Protein changes in cultured human cells infected with Toxoplasma gondii (label-free whole-cell) [1-295 of 591]

Whole-cell proteomes of cultured human cells infected with Toxoplasma gondii were compared with those of uninfected cells. The infected samples contain parasite proteins as well as host proteins. These include the parasite's surface antigens (SAG-related sequences) and the proteins it secretes from dense granules (GRAs) and rhoptries (ROPs).

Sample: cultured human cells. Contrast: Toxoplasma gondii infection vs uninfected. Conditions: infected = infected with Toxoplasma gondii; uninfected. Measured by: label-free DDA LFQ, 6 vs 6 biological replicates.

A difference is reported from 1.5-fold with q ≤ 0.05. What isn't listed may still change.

Of 4801 proteins compared, 535 were higher and 56 lower in “infected” than in “uninfected”.

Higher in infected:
TGGT1_209030 (Actin ACT1) from Toxoplasma gondii: 1300x, 6/6 agree; TGGT1_277270 (NTPase II) from Toxoplasma gondii: 930x, 6/6 agree; TGGT1_232350 (L-lactate dehydrogenase) from Toxoplasma gondii: 230x, 6/6 agree; TGGT1_205470 (Putative translation elongation factor 2 family protein) from Toxoplasma gondii: 160x, 6/6 agree; TGGT1_262670 (60S ribosomal protein L18a) from Toxoplasma gondii: 140x, 6/6 agree; TGGT1_270510 (asparagine--tRNA ligase) from Toxoplasma gondii: 100x, 6/6 agree; TGGT1_232300 (40S ribosomal protein S3) from Toxoplasma gondii: 100x, 6/6 agree; TGGT1_232710 (Small ribosomal subunit protein eS1) from Toxoplasma gondii: 59x, 6/6 agree; TGGT1_236040 (Fructose-bisphosphate aldolase) from Toxoplasma gondii: 46x, 6/6 agree.
TGGT1_225050 (Adenosylhomocysteinase) from Toxoplasma gondii: 25x, 6/6 agree; TGGT1_288360 (Tryptophan--tRNA ligase, cytoplasmic) from Toxoplasma gondii: 24x, 6/6 agree; TGGT1_226960 (Pyrophosphate--fructose 6-phosphate 1-phosphotransferase) from Toxoplasma gondii: 20x, 6/6 agree; TGGT1_250710 (Microneme protein MIC10) from Toxoplasma gondii: 13x, 6/6 agree; TGGT1_288720 (Ribosomal protein RPL10) from Toxoplasma gondii: 9.3x, 6/6 agree; TGGT1_294800A (Elongation factor 1-alpha) from Toxoplasma gondii: 9x, 6/6 agree; TGGT1_249390 (Glutamate/leucine/phenylalanine/valine dehydrogenase family protein) from Toxoplasma gondii: 7.6x, 6/6 agree; TGGT1_273090 (Cell division protein CDC48CY) from Toxoplasma gondii: 7.1x, 6/6 agree; TGGT1_207840 (Ribosomal protein RPS17) from Toxoplasma gondii: 4.3x, 6/6 agree.
TGGT1_258870A (Transmembrane protein) from Toxoplasma gondii: 3.7x, 6/6 agree; TGGT1_204020 (Ribosomal protein RPL8) from Toxoplasma gondii: 3x, 6/6 agree; TGGT1_288380 (Heat shock protein HSP90) from Toxoplasma gondii: 3x, 6/6 agree; SLC7A1 (High affinity cationic amino acid transporter 1) from Homo sapiens: 2.4x, 6/6 agree; TGGT1_312630 (Putative anonymous antigen-1) from Toxoplasma gondii: 2.1x, 6/6 agree; LZIC (Protein LZIC) from Homo sapiens: 2x, 5/5 agree; FTSJ3 (pre-rRNA 2'-O-ribose RNA methyltransferase FTSJ3) from Homo sapiens: 2x, 6/6 agree; MT-ATP8 (ATP synthase F(0) complex subunit 8) from Homo sapiens: 1.9x, 6/6 agree; TGGT1_305520 (Small ribosomal subunit protein uS5) from Toxoplasma gondii: 1.9x, 6/6 agree.
TGGT1_219800 (Vacuolar proton pump subunit B) from Toxoplasma gondii: 1.9x, 6/6 agree; CTH (Cystathionine gamma-lyase) from Homo sapiens: 1.8x, 6/6 agree; DPM1 (Dolichol-phosphate mannosyltransferase subunit 1) from Homo sapiens: 1.8x, 6/6 agree; KCTD12 (BTB/POZ domain-containing protein KCTD12) from Homo sapiens: 1.8x, 6/6 agree; TGGT1_313240 (RNA helicase) from Toxoplasma gondii: 1.7x, 5/5 agree; ARPC1B (Actin-related protein 2/3 complex subunit 1B) from Homo sapiens: 1.7x, 6/6 agree; TUBB2A (Tubulin beta-2A chain) from Homo sapiens: 1.7x, 6/6 agree; TMEM201 (Transmembrane protein 201) from Homo sapiens: 1.6x, 6/6 agree; SMPD4 (Sphingomyelin phosphodiesterase 4) from Homo sapiens: 1.6x, 4/4 agree.
RPL39P5/RPL39 (Putative ribosomal protein eL39-like 5) from Homo sapiens: 1.6x, 6/6 agree; SESN2 (Sestrin-2) from Homo sapiens: 1.6x, 6/6 agree; NME1 (Nucleoside diphosphate kinase A) from Homo sapiens: 1.6x, 6/6 agree; SEC63 (Translocation protein SEC63 homolog) from Homo sapiens: 1.6x, 6/6 agree; SCD (Stearoyl-CoA desaturase) from Homo sapiens: 1.6x, 5/6 agree; MRPL54 (Large ribosomal subunit protein mL54) from Homo sapiens: 1.6x, 6/6 agree; BCL7B (B-cell CLL/lymphoma 7 protein family member B) from Homo sapiens: 1.5x, 5/5 agree; FAR1 (Fatty acyl-CoA reductase 1) from Homo sapiens: 1.5x, 5/6 agree; SEC11A (Signal peptidase complex catalytic subunit SEC11A) from Homo sapiens: 1.5x, 6/6 agree.
TMEM205 (Transmembrane protein 205) from Homo sapiens: 1.5x, 6/6 agree; TFRC (Transferrin receptor protein 1) from Homo sapiens: 1.5x, 6/6 agree.

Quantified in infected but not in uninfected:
TGGT1_233460 (SAG-related sequence SRS29B): 6/6 replicates; TGGT1_308090 (Rhoptry protein ROP5): 6/6 replicates; TGGT1_286450 (Dense granule protein GRA5): 6/6 replicates; TGGT1_270250 (Dense granule protein GRA1): 6/6 replicates; TGGT1_271050 (SAG-related sequence SRS34A): 6/6 replicates; TGGT1_227620 (Dense granule protein GRA2): 6/6 replicates; TGGT1_309590 (Rhoptry protein ROP1): 6/6 replicates; TGGT1_203310 (Dense granule protein GRA7): 6/6 replicates; TGGT1_228000 (Putative splicing factor 3A subunit 2): 6/6 replicates; TGGT1_289690 (Glyceraldehyde-3-phosphate dehydrogenase): 6/6 replicates; TGGT1_305160 (Histone H2B): 6/6 replicates; TGGT1_266960 (Tubulin beta chain): 6/6 replicates; TGGT1_227360 (Ribosomal protein RPL3): 6/6 replicates; TGGT1_263090 (14-3-3 protein): 6/6 replicates; TGGT1_205700 (peptidylprolyl isomerase): 6/6 replicates; TGGT1_261570 (60S ribosomal protein L7a): 6/6 replicates; TGGT1_239100 (40S ribosomal protein S7): 6/6 replicates; TGGT1_263050 (60S ribosomal protein L13): 6/6 replicates; TGGT1_251810 (Eukaryotic translation initiation factor 5A): 6/6 replicates; TGGT1_239260 (Histone H4): 6/6 replicates.
TGGT1_231640 (Alveolin domain containing intermediate filament IMC1): 6/6 replicates; TGGT1_210690 (40S ribosomal protein S6): 6/6 replicates; TGGT1_245460 (40S ribosomal protein S8): 6/6 replicates; TGGT1_268850 (phosphopyruvate hydratase): 6/6 replicates; TGGT1_225080 (Ribosomal protein RPS18): 6/6 replicates; TGGT1_321500 (RNA recognition motif-containing protein): 6/6 replicates; TGGT1_250770 (RNA helicase): 6/6 replicates; TGGT1_314810 (Ribosomal protein RPL7): 6/6 replicates; TGGT1_231140 (40S ribosomal protein S25): 6/6 replicates; TGGT1_270380 (Ribosomal protein RPS13): 6/6 replicates; TGGT1_220400 (Actin depolymerizing factor ADF): 6/6 replicates; MAG1 (MAG1 protein): 6/6 replicates; TGGT1_221210 (Peptidyl-prolyl cis-trans isomerase): 6/6 replicates; TGGT1_207440 (Ribosomal protein RPS4): 6/6 replicates; TGGT1_292130 (Ribosomal protein RPL13A): 6/6 replicates; TGGT1_243730 (Rhoptry protein ROP9): 6/6 replicates; TGGT1_320050 (Ribosomal protein RPL5): 6/6 replicates; TGGT1_227280 (Dense granule protein GRA3): 6/6 replicates; TGGT1_320600 (Cold-shock DNA-binding domain-containing protein): 6/6 replicates; TGGT1_256760 (Pyruvate kinase): 6/6 replicates.
TGGT1_223050 (Ribosomal protein RPS20): 6/6 replicates; TGGT1_218410 (60S acidic ribosomal protein P0): 6/6 replicates; TGGT1_313390 (Ribosomal protein RPL6): 6/6 replicates; TGGT1_259240 (40S ribosomal protein S21): 6/6 replicates; TGGT1_216670 (FUSE-binding protein 2 / KH-type splicing regulatory protein): 6/6 replicates; TGGT1_248480 (Ribosomal protein RPS9): 6/6 replicates; TGGT1_262620 (RNA recognition motif-containing protein): 6/6 replicates; TGGT1_231630 (Alveolin domain containing intermediate filament IMC4): 6/6 replicates; TGGT1_263700 (Ribosomal protein RPS14): 6/6 replicates; TGGT1_204530 (Microneme protein MIC11): 6/6 replicates; TGGT1_232250 (Catalase): 6/6 replicates; TGGT1_226970 (Small ribosomal subunit protein uS17): 6/6 replicates; TGGT1_319560 (Microneme protein MIC3): 6/6 replicates; TGGT1_266060 (Small ribosomal subunit protein uS2): 6/6 replicates; TGGT1_324600 (Heat shock protein): 6/6 replicates; TGGT1_261250 (Histone H2A): 6/6 replicates; TGGT1_229670 (Ribosomal protein RPS23): 6/6 replicates; TGGT1_216880 (Guanine nucleotide-binding protein): 6/6 replicates; TGGT1_215460 (40S ribosomal protein S24): 6/6 replicates; TGGT1_233480 (SAG-related sequence SRS29C): 6/6 replicates.
TGGT1_293870 (Thioredoxin): 6/6 replicates; TGGT1_309820 (Ribosomal protein RPL11): 6/6 replicates; TGGT1_300000 (Ribosomal protein RPL18): 6/6 replicates; TGGT1_299050 (Ribosomal protein RPL17): 6/6 replicates; TGGT1_235470 (Myosin A): 6/6 replicates; TGGT1_229480 (Putative calcium binding protein): 6/6 replicates; TGGT1_217890 (Putative alkyl hydroperoxide reductase/ Thiol specific antioxidant/ Mal allergen): 6/6 replicates; TGGT1_226410 (EF-1 guanine nucleotide exchange domain-containing protein): 6/6 replicates; TGGT1_310490 (Ribosomal protein RPL27A): 6/6 replicates; TGGT1_309810 (Ribosomal protein RPP2): 6/6 replicates; TGGT1_208030 (Microneme protein MIC4): 6/6 replicates; TGGT1_297060 (Phosphoglycerate mutase): 6/6 replicates; TGGT1_238010 (Ribosomal protein RPL23A): 6/6 replicates; TGGT1_247520 (Transmembrane protein): 6/6 replicates; TGGT1_410360 (Putative transmembrane protein): 6/6 replicates; TGGT1_295350 (Nucleoside diphosphate kinase): 6/6 replicates; TGGT1_205250 (Rhoptry protein ROP18): 6/6 replicates; TGGT1_242330 (Ribosomal protein RPS5): 6/6 replicates; TGGT1_263300 (Eukaryotic porin protein): 6/6 replicates; TGGT1_291890 (Microneme protein MIC1): 6/6 replicates.
TGGT1_309210 (Putative peroxiredoxin 6): 6/6 replicates; TGGT1_266070 (Ribosomal protein RPL31): 6/6 replicates; TGGT1_363030 (Rhoptry protein ROP8): 6/6 replicates; TGGT1_212290 (Ribosomal protein RPS19): 6/6 replicates; TGGT1_261950 (ATP synthase subunit beta): 6/6 replicates; TGGT1_267400 (Ribosomal protein RPL32): 6/6 replicates; TGGT1_230940 (Uncharacterized protein): 6/6 replicates; TGGT1_215220 (Uncharacterized protein): 6/6 replicates; TGGT1_295110 (Rhoptry protein ROP7): 6/6 replicates; TGGT1_216860 (RNA helicase): 6/6 replicates; TGGT1_205340 (40S ribosomal protein S12): 6/6 replicates; TGGT1_293690 (Profilin): 6/6 replicates; TGGT1_260260 (Ribosomal protein RPP1): 6/6 replicates; TGGT1_226250 (RNA helicase): 6/6 replicates; TGGT1_239760 (Large ribosomal subunit protein eL22): 6/6 replicates; TGGT1_245680 (Ribosomal protein RPL21): 6/6 replicates; TGGT1_201780 (Microneme protein MIC2): 6/6 replicates; TGGT1_289530 (Ribosomal protein RPL19): 6/6 replicates; TGGT1_232440 (Brf1p family coiled coil protein): 6/6 replicates; TGGT1_317720 (Putative eukaryotic translation initiation factor 3 subunit 7): 6/6 replicates.
TGGT1_219540 (Alanine--tRNA ligase): 6/6 replicates; TGGT1_321680 (Hyaluronan/mRNA-binding protein domain-containing protein): 6/6 replicates; TGGT1_251780 (Heat shock protein): 6/6 replicates; TGGT1_205558 (NAC domain-containing protein): 6/6 replicates; TGGT1_238250 (60S ribosomal protein L36): 6/6 replicates; TGGT1_261240 (Histone H3): 6/6 replicates; TGGT1_248340 (GTP-binding nuclear protein): 6/6 replicates; TGGT1_284560 (Ribosomal protein RPL9): 6/6 replicates; TGGT1_275810 (Ribosomal protein RPS10): 6/6 replicates; TGGT1_238050 (Nuclease and tudor domain-containing protein): 6/6 replicates; TGGT1_215980 (Transmembrane protein): 6/6 replicates; TGGT1_213350 (Ribosomal protein RPS15): 6/6 replicates; TGGT1_243570 (40S ribosomal protein S26): 6/6 replicates; TGGT1_294200 (Glucose-6-phosphate 1-dehydrogenase): 6/6 replicates; TGGT1_234450 (Ribosomal protein RPS15A): 6/6 replicates; TGGT1_224850 (Polyadenylate-binding protein): 6/6 replicates; TGGT1_229010 (Rhoptry neck protein RON4): 6/6 replicates; TGGT1_209290 (Ribosomal protein RPS28): 6/6 replicates; TGGT1_308840 (SAG-related sequence SRS51): 6/6 replicates; TGGT1_204400 (ATP synthase subunit alpha): 6/6 replicates.
TGGT1_279390 (Putative proliferation-associated protein 2G4): 6/6 replicates; TGGT1_257680 (Calmodulin): 6/6 replicates; TGGT1_311090 (Ubiquitin carboxyl-terminal hydrolase): 6/6 replicates; TGGT1_209910 (Histone H2B): 6/6 replicates; TGGT1_268200 (RNA recognition motif-containing protein): 6/6 replicates; TGGT1_291930 (RNA recognition motif-containing protein): 6/6 replicates; TGGT1_290660 (RNA recognition motif-containing protein): 6/6 replicates; TGGT1_219850 (proline--tRNA ligase): 6/6 replicates; TGGT1_228470 (Ribosomal protein L15): 6/6 replicates; TGGT1_277080 (Microneme protein MIC5): 6/6 replicates; TGGT1_219320 (acid phosphatase): 6/6 replicates; TGGT1_216000 (Alveolin domain containing intermediate filament IMC3): 6/6 replicates; TGGT1_254440 (Ribosomal protein RPL12): 6/6 replicates; TGGT1_410370 (Putative transmembrane protein): 6/6 replicates; GAP45 (GAP45 protein): 6/6 replicates; TGGT1_260440 (Nuclear factor NF3): 6/6 replicates; TGGT1_291960 (Rhoptry kinase family protein ROP40 (Incomplete catalytic triad)): 6/6 replicates; TGGT1_249250 (Ribosomal protein RPL35A): 6/6 replicates; TGGT1_245620 (Ribosomal-ubiquitin protein RPS27A): 6/6 replicates; TGGT1_214940 (MIC2-associated protein M2AP): 6/6 replicates.
TGGT1_209950 (Putative thioredoxin): 6/6 replicates; TGGT1_201680 (Putative eukaryotic initiation factor-3 subunit 10): 6/6 replicates; TGGT1_203630 (Ribosomal protein RPL44): 6/6 replicates; TGGT1_218520 (Microneme protein MIC6): 6/6 replicates; TGGT1_251690 (serine--tRNA ligase): 6/6 replicates; TGGT1_234380 (Uncharacterized protein): 6/6 replicates; TGGT1_275440 (Dense granule protein GRA6): 6/6 replicates; TGGT1_270320 (protein-serine/threonine phosphatase): 6/6 replicates; TGGT1_205440 (T-complex protein 1 subunit gamma): 6/6 replicates; TGGT1_249270 (protein disulfide-isomerase): 6/6 replicates; TGGT1_257380 (Inhibitor of cysteine protease 1): 6/6 replicates; TGGT1_258410 (Photosensitized INA-labeled protein PHIL1): 6/6 replicates; TGGT1_286420B (Putative elongation factor 1-alpha (EF-1-ALPHA)): 6/6 replicates; TGGT1_269190 (Glyceraldehyde-3-phosphate dehydrogenase GAPDH2): 6/6 replicates; TGGT1_247350 (Thioredoxin domain-containing protein): 6/6 replicates; TGGT1_247510 (fructose-bisphosphatase): 6/6 replicates; TGGT1_311240 (Putative DnaJ family chaperone): 6/6 replicates; TGGT1_204050 (subtilisin): 6/6 replicates; TGGT1_360830 (Nucleoside-triphosphatase): 6/6 replicates; TGGT1_254720 (Dense granule protein GRA8): 6/6 replicates.
TGGT1_287500 (CCT-theta): 6/6 replicates; TGGT1_311430 (rRNA 2'-O-methyltransferase fibrillarin): 6/6 replicates; TGGT1_244280 (Uncharacterized protein): 6/6 replicates; TGGT1_211030 (Uncharacterized protein): 6/6 replicates; TGGT1_219310 (DnaK family protein): 6/6 replicates; TGGT1_290670 (Leucyl aminopeptidase LAP): 6/6 replicates; TGGT1_230520 (Peptidyl-prolyl cis-trans isomerase): 6/6 replicates; TGGT1_211040 (Protein transport protein Sec61 subunit beta): 6/6 replicates; TGGT1_264610 (RNA recognition motif-containing protein): 6/6 replicates; TGGT1_210408 (HMG (High mobility group) box domain-containing protein): 6/6 replicates; TGGT1_275650 (Uncharacterized protein): 6/6 replicates; TGGT1_310780 (Dense granule protein GRA4): 6/6 replicates; TGGT1_250810 (Ribosomal protein RPL35): 6/6 replicates; TGGT1_316310 (Superoxide dismutase): 6/6 replicates; TGGT1_230410 (Peroxiredoxin PRX3): 6/6 replicates; TGGT1_255260 (Apical membrane antigen AMA1): 6/6 replicates; FN1 (Fibronectin) from Homo sapiens: 6/6 replicates; TGGT1_213410 (Sm protein F): 6/6 replicates; TGGT1_294670 (Eukaryotic translation initiation factor 3 subunit G): 6/6 replicates; TGGT1_318430 (L-lactate dehydrogenase): 6/6 replicates.
TGGT1_217460 (glutamine--tRNA ligase): 6/6 replicates; TGGT1_309730 (Thioredoxin reductase): 6/6 replicates; TGGT1_310030 (Putative cyclase-associated protein): 6/6 replicates; TGGT1_300140 (Putative elongation factor 1-gamma): 6/6 replicates; TGGT1_230210 (Alveolin domain containing intermediate filament IMC10): 6/6 replicates; TGGT1_200250 (Microneme protein MIC17A): 6/6 replicates; TGGT1_288630 (Putative nucleosome assembly protein (NAP)): 6/6 replicates; TGGT1_310790 (Transmembrane protein): 6/6 replicates; TGGT1_232230 (Ribosomal protein RPL30): 6/6 replicates; TGGT1_222220 (Alveolin domain containing intermediate filament IMC7): 6/6 replicates; TGGT1_256990 (glycine--tRNA ligase): 6/6 replicates; TGGT1_226830 (DnaK family protein): 6/6 replicates.

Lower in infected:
PRPF8: 2.8x, 6/6 agree; RPUSD3: 2.8x, 6/6 agree; RACGAP1: 2x, 6/6 agree; AMOT: 2x, 6/6 agree; OARD1: 2x, 3/3 agree; NHSL3: 1.9x, 3/3 agree; CAMK2G: 1.9x, 4/4 agree; OXA1L: 1.9x, 5/6 agree; SELENOH: 1.8x, 4/4 agree; ECH1: 1.8x, 6/6 agree; ZNF503: 1.7x, 6/6 agree.
STRN: 1.7x, 6/6 agree; ZW10: 1.7x, 6/6 agree; ZMIZ2/ZMIZ1: 1.7x, 2/2 agree; PRC1: 1.7x, 6/6 agree; FAM171A2: 1.6x, 5/5 agree; CYCS: 1.6x, 6/6 agree; TM9SF2: 1.6x, 6/6 agree; NME4: 1.6x, 6/6 agree; CPT2: 1.6x, 6/6 agree; MRGBP: 1.6x, 4/4 agree; HMOX1: 1.5x, 6/6 agree.
TTC1: 1.5x, 6/6 agree.

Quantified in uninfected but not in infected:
NDUFB11: 6/6 replicates; FBLL1: 6/6 replicates; SETD2: 6/6 replicates; SYNGR2: 6/6 replicates; PGGT1B: 5/6 replicates; C1orf122: 5/6 replicates; FCF1: 6/6 replicates; DAP: 5/6 replicates; TATDN1: 5/6 replicates; SPAG7: 5/6 replicates; NEU1: 5/6 replicates; UBE4A: 5/6 replicates; DERL2: 5/6 replicates; TTC19: 6/6 replicates; IGSF8: 5/6 replicates; RMI2: 5/6 replicates; ARAF: 5/6 replicates; DIS3L2: 5/6 replicates.
HIRA: 5/6 replicates; RETREG3: 5/6 replicates; GPC4: 5/6 replicates; TMOD1: 5/6 replicates; RAD51AP1: 5/6 replicates; NAA35: 5/6 replicates; F8A1: 6/6 replicates; TYSND1: 5/6 replicates; MASTL: 6/6 replicates; SGSH: 5/6 replicates; PBXIP1: 5/6 replicates; SNX15: 5/6 replicates; WDR81: 5/6 replicates; MCRS1: 5/6 replicates; GTF3C6: 6/6 replicates.

Most of the strongest increases are parasite proteins, such as actin ACT1, ribosomal proteins, dense granule proteins GRA1, GRA2, GRA5 and GRA7, and rhoptry proteins ROP1 and ROP5, so they mark the presence of parasites rather than host induction. Host proteins measured in both conditions change less than three-fold, though some host proteins are detected only in uninfected cells. Among the host decreases are several mitochondrial proteins, including cytochrome c, OXA1L, CPT2 and NME4.